# Unc13d (Protein unc-13 homolog D) in Mus musculus

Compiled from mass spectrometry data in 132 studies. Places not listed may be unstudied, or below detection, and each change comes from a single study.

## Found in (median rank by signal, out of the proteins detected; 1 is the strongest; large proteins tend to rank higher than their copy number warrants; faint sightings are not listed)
- activated CD4+ T cells — rank 690 of 4600 (2 studies, 570 to 800)
- naive CD4+ T cells — rank 700 of 3800 (3 studies, 440 to 1700)
- peritoneal mast cells — rank 820 of 4700 (1 study)
- blood basophils — rank 770 of 3700 (1 study)
- lung neutrophils — rank 880 of 4200 (1 study)
- bone marrow inflammatory monocytes — rank 1200 of 6700 (1 study)
- T-cell blasts — rank 1000 of 4100 (1 study)
- cytotoxic T cells — rank 1300 of 6600 (5 studies, 1100 to 1400)
- Hoxb8-derived neutrophils — rank 1100 of 3900 (1 study)
- Th2 cells — rank 1500 of 7200 (2 studies, 1400 to 1600)
- CD4+ T cells — rank 1700 of 6600 (8 studies, middle half 1400 to 2100)
- mast cells — rank 1800 of 6600 (1 study)
- AML cells — rank 1700 of 5600 (1 study)
- spleen B cells — rank 1700 of 5900 (2 studies, 1200 to 2200)
- natural killer cells — rank 1500 of 4600 (2 studies)
- naive CD8+ T cells — rank 1600 of 4700 (2 studies, 1300 to 1900)
- bone marrow neutrophils — rank 1500 of 4000 (3 studies, 780 to 1800)
- B cells — rank 1900 of 6800 (2 studies, 1500 to 2400)
- induced regulatory T cells — rank 1500 of 3800 (1 study)
- spinal cord macrophages — rank 2300 of 8400 (1 study)
- synovial fluid cells — rank 1400 of 3100 (1 study)
- peritoneal macrophages — rank 2200 of 6800 (1 study)
- CD8+ T cells — rank 2200 of 6600 (13 studies, middle half 1800 to 2600)
- lymph node T cells — rank 2300 of 7000 (1 study)
- γδT17 cells — rank 2100 of 6100 (1 study)
- peritoneal exudate cells — rank 1900 of 4700 (1 study)
- Ba/F3 cells — rank 2000 of 5300 (2 studies, 1700 to 2400)
- leukemia stem cells — rank 2200 of 6100 (2 studies, 2000 to 2400)
- blood myeloid cells — rank 2200 of 6000 (1 study)
- T cells — rank 2300 of 6100 (3 studies, 1400 to 2500)
- bone marrow monocytes — rank 1900 of 4100 (1 study)
- blood progenitor cells — rank 2800 of 8300 (1 study)
- lineage-negative bone marrow cells — rank 1900 of 4000 (1 study)
- Hoxb8 progenitor cells — rank 2200 of 4800 (1 study)
- activated B cells — rank 2900 of 7800 (2 studies, 2200 to 3600)
- reticulocytes — rank 1600 of 2500 (1 study)
- preCFU-E bone marrow progenitors — rank 2300 of 4400 (1 study)
- spleen — rank 3000 of 7000 (10 studies, middle half 2200 to 3800)
- fetal liver HSPCs — rank 2200 of 3800 (1 study)
- Th17 cells — rank 2500 of 4600 (2 studies, 1800 to 3200)
- pancreatic cancer cells — rank 3100 of 7100 (1 study)
- bone marrow — rank 3000 of 6200 (3 studies, 1600 to 3600)
- preMegE bone marrow progenitors — rank 2400 of 4200 (1 study)
- forearm bone — rank 3000 of 6400 (1 study)
- left ventricle — rank 2600 of 4800 (1 study)
- preosteoclasts — rank 2900 of 5600 (1 study)
- thymus — rank 3400 of 7800 (3 studies, 1900 to 3500)
- femur — rank 3100 of 6200 (1 study)
- marginal zone B cells — rank 2700 of 4900 (1 study)
- splenic marginal zone B cells — rank 2800 of 4900 (1 study)
- cortical GFP-negative cells — rank 2700 of 4700 (1 study)
- lung — rank 3100 of 6000 (14 studies, middle half 2100 to 3400)
- pelvis — rank 3100 of 6100 (1 study)
- microglia — rank 3400 of 7400 (3 studies, 3400 to 4700)
- MutuDC cells — rank 3200 of 6400 (1 study)
- colon epithelial cells — rank 3300 of 6800 (3 studies, 2500 to 3800)
- hematopoietic progenitor cells — rank 3300 of 6600 (1 study)
- calvaria — rank 2900 of 4600 (1 study)
- MH22a cells — rank 3400 of 6300 (1 study)
- small cell lung cancer cells — rank 3300 of 5700 (1 study)
- activated splenocytes — rank 3100 of 5000 (1 study)
- bone marrow-derived macrophages — rank 3600 of 6300 (6 studies, 2100 to 4000)
- lung adenocarcinoma cells — rank 3400 of 5500 (1 study)
- splenic red pulp macrophages — rank 3700 of 6400 (1 study)
- NIH-3T3 cells — rank 3900 of 6800 (1 study)
- glomeruli — rank 4700 of 9700 (1 study)
- lung tumor — rank 3600 of 5500 (1 study)
- mIMCD3 cells — rank 3700 of 5500 (1 study)
- liver sinusoidal endothelial cells — rank 4200 of 6500 (1 study)
- hepatoma cells — rank 5000 of 8600 (1 study)
- cultured microglia — rank 4500 of 7000 (1 study)
- gonadal white adipocytes — rank 5300 of 7600 (1 study)
- visceral adipose tissue — rank 6000 of 8700 (1 study)

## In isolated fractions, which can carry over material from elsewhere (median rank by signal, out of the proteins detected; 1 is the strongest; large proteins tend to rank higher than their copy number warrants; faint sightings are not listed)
- bone marrow-derived dendritic cells, phagosomes — rank 370 of 2300 (1 study)
- bone marrow, membranes — rank 1700 of 8500 (1 study)

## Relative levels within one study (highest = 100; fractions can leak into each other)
- fractions of 4T1 cells: motile vesicles 100, large extracellular vesicles 88, blebbisomes 60, small extracellular vesicles 58, down to 2800 g pellet 35

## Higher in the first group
- MYCi361 vs untreated, both activated, in primary B cells from mouse lymph nodes: 1.9x (n=3)
- leukemia with homozygous mutant IL7R vs control pro/pre-B cells, in sorted CD45-intermediate B220-intermediate IgM-negative pro- and pre-B cell precursors from bone marrow of mice: 3.2x (n=3)
- day 4 neutrophils vs day 0 progenitors, control cells, in neutrophils differentiated from mouse Hoxb8 cells for 4 days vs mouse Hoxb8 cell-derived progenitors, before differentiation: 3.1x (n=3)
- CDAHFD vs regular chow, in liver of mice: 1.6x (n=6)
- LPS vs untreated, in ROSA control knockout cells, in RAW264.7-Dox-Cas9 mouse macrophage cells with Cas9 induced by doxycycline: 1.7x (n=3)
- NHWD870 (4 mg/kg, 3 weeks) vs untreated, in testis of six-week-old male C57 mice: 1.4x (n=3)

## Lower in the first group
- activated vs naive, in primary B cells from mouse lymph nodes: 5.2x (n=3)
- LPS and IL-4 (24 h) vs naive, in CD19+ B cells sorted from lymph nodes of adult C57BL/6 mice: 1.9x (n=3)
- anti-CD40 (40 h) vs naive, in B cells purified from lymph nodes of adult C57BL/6 mice: 1.6x (n=3)
- anti-CD40 + IL-4 (40 h) vs naive, in B cells purified from lymph nodes of adult C57BL/6 mice: 1.8x (n=3)
- anti-IgM (40 h) vs naive, in B cells purified from lymph nodes of adult C57BL/6 mice: 3.9x (n=3)
- anti-IgM + anti-CD40 (40 h) vs naive, in B cells purified from lymph nodes of adult C57BL/6 mice: 4.3x (n=3); this study has 2 more such comparisons
- Foxn1 overexpression vs GFP control, both in hypoxia, in cultured mouse keratinocytes co-cultured with dermal fibroblasts: 1.5x
- advanced NASH (fibrotic) vs normal, in liver of mice: 2.1x (n=8)
- Ndufs4 knockout vs non-targeting control, in allograft tumors of mouse melanoma cells grown in C57BL/6 mice: 2.5x (n=4)
- 24 h activation with anti-CD3/CD28 vs resting, young mice, in naive CD4+ T cells purified from spleens of mice: 1.7x (n=3)
- cold (5 °C) vs thermoneutral (30 °C), 3 weeks, in subcutaneous white adipose tissue of male C57BL/6J mice: 2.2x (n=5)

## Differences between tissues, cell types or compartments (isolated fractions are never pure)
- lung vs kidney, in Mus musculus: quantified only in lung (n=3)
- sorted mast cells vs total peritoneal exudate cells, in Mus musculus: 4.1x higher (n=6)
- thymus vs spleen, in Mus musculus: 1.6x lower (n=3)

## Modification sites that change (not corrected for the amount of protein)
- S149 phosphorylation (B2RUP2): JAK2 V617F vs wild-type JAK2, both untreated, in mouse Ba/F3 pro-B cells expressing JAK2: 1.6x lower (n=4)